## Asn-Thr

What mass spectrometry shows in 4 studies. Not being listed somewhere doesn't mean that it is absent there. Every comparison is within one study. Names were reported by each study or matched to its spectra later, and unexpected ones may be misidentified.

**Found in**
* cultured cells (Eggerthella lenta): 1 study
* cultured cells (Fusobacterium nucleatum): 1 study
* jejunum lumen (Homo sapiens): 1 study
* feces (Homo sapiens): 1 study
* cecal contents (Mus musculus): 1 study
* cecal contents (Mus musculus with Eggerthella lenta): 1 study
* large intestine contents (Mus musculus): 1 study
* large intestine contents (Mus musculus with Eggerthella lenta): 1 study
* small intestine contents (Mus musculus): 1 study
* small intestine contents (Mus musculus with Eggerthella lenta): 1 study